## Fish-oil versus control high-fat diet: gastrocnemius proteome of wild-type mice

Adult male wild-type mice were fed for 10 weeks a high-fat diet containing menhaden fish oil or a matched high-fat diet without it, and gastrocnemius muscle was compared. Fish oil supplies the omega-3 fatty acids EPA and DHA. Long-chain polyunsaturated fatty acids activate PPAR-alpha, which drives fatty acid oxidation in peroxisomes and mitochondria.

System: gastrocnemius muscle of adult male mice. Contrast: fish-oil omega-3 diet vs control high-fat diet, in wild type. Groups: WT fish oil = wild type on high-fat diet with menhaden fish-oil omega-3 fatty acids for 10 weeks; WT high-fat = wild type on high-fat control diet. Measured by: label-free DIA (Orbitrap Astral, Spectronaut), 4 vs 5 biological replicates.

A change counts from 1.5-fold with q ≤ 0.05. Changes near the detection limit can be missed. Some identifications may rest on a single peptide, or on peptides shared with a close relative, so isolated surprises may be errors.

Of 4133 proteins tested, 3 were higher and none lower in “WT fish oil” than in “WT high-fat”.

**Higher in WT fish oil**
symbol,factor,same direction in,q
Acox1,2.1-fold,4/4,0.04
Acad11,2.1-fold,4/4,0.02
Scp2,1.5-fold,4/4,0.04

The few proteins that rise with fish oil are lipid-handling enzymes: peroxisomal acyl-CoA oxidase 1 (the first step of peroxisomal beta-oxidation), Acad11 and sterol carrier protein 2. Acox1 and Scp2 are well-known PPAR-alpha targets, so the rise fits a peroxisomal response to polyunsaturated fatty acids, although PPAR-alpha activity was not measured.